# SDH1 (Succinate dehydrogenase [ubiquinone] flavoprotein subunit, mitochondrial) in Saccharomyces cerevisiae

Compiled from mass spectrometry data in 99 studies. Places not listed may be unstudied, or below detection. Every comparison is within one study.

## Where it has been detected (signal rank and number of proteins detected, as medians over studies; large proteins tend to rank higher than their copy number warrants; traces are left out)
- colonies | no. 99 of 2500 (1 study)
- meiotic cells | no. 140 of 2600 (1 study)
- cultured cells | no. 650 of 3100 (78 studies, middle half 280 to 1100)
- yeast bread (Triticum aestivum with Saccharomyces cerevisiae) | no. 500 of 1400 (1 study)

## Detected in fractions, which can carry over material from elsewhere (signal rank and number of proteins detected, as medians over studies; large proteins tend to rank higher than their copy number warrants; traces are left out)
- cultured cells, mitochondria | no. 35 of 2600 (7 studies, 19 to 180)
- cultured cells, 3,000 g pellet | no. 290 of 3900 (1 study)
- cultured cells, 1,000 g pellet | no. 340 of 3900 (1 study)
- cultured cells, nucleus | no. 330 of 3400 (2 studies, 290 to 380)
- cultured cells, ER membranes, Elo3 immunoisolation | no. 320 of 2100 (1 study)
- cultured cells, insoluble fraction | no. 440 of 3000 (2 studies, 420 to 470)
- cultured cells, vacuoles | no. 330 of 1600 (4 studies, 290 to 560)
- cultured cells, ER membranes, Rtn1 immunoisolation | no. 400 of 2300 (1 study)
- cultured cells, soluble fraction | no. 530 of 2700 (3 studies, 430 to 640)
- cultured cells, 6,000 g pellet | no. 760 of 4000 (1 study)
- cultured cells, crude membranes | no. 720 of 3500 (1 study)
- cultured cells, vacuolar membrane | no. 640 of 2600 (1 study)
- cultured cells, chromatin | no. 860 of 4000 (1 study)
- cultured cells, carbonate-washed membranes | no. 800 of 2900 (1 study)

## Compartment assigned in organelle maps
- mitochondrion | yeast cells

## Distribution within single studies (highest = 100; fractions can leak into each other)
- fractions of cultured cells: 3,000 g pellet 100, 1,000 g pellet 87, 6,000 g pellet 27, 78,000 g pellet 1, down to 12,000 g pellet 1

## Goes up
- wild-type Saccharomyces cerevisiae cells grown in SCD medium; tunicamycin (4 h) vs untreated: 2.3x (n=4)
- Saccharomyces cerevisiae BY4741 cells grown in YPD; 41°C for 4 h vs 25°C, in wild-type: 3.1x (n=3)
- Saccharomyces cerevisiae BY4741 cells; 2 h glycerol at 37°C vs glucose, wild type: 2.5x (n=4)
- whole-cell homogenate of Saccharomyces cerevisiae (strain SSY122) cells grown in SCD medium; 2 ug/ml tunicamycin (3 h) vs untreated: 1.5x (n=3)
- Saccharomyces cerevisiae cells; ethanol vs glucose as carbon source, wild type: 31x (n=4)
- whole cells of Saccharomyces cerevisiae strain BY4741; oleate vs glucose as carbon source: 3.1x (n=4)

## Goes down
- Saccharomyces cerevisiae bioethanol strain Ethanol Red grown in anaerobic glucose-limited chemostats; 12 °C vs 30 °C: 1.8x (n=3)
- Saccharomyces cerevisiae cells grown in synthetic complete glucose medium; ups1Δ vs wild type: 1.8x (n=4)
- Saccharomyces cerevisiae cells; 2 h recovery vs YPE growth, wild type: 1.9x (n=3)
- Saccharomyces cerevisiae cells grown on synthetic minimal glucose medium for 24 h; PMR1 deletion vs wild type: 1.5x (n=3)
- clarified lysate of Saccharomyces cerevisiae BY4742 cells from log-phase culture; desiccated and rehydrated soluble fraction vs total lysate: 1.5x (n=3)

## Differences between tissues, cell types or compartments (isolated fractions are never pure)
- high-speed sedimentation fractions of cross-linked lysate of Saccharomyces cerevisiae cells expressing Myc-tagged Tpk3; pellet vs supernatant fraction, unstressed: 1.5x lower (n=3)
- Saccharomyces cerevisiae cells expressing Elo3 bait grown in SCD complete medium; Elo3-isolated ER membranes vs whole cell lysate: 2.4x higher (n=3)
- Saccharomyces cerevisiae cells expressing Rtn1 bait grown in SCD complete medium; Rtn1-isolated ER membranes vs whole cell lysate: 2.2x higher (n=3)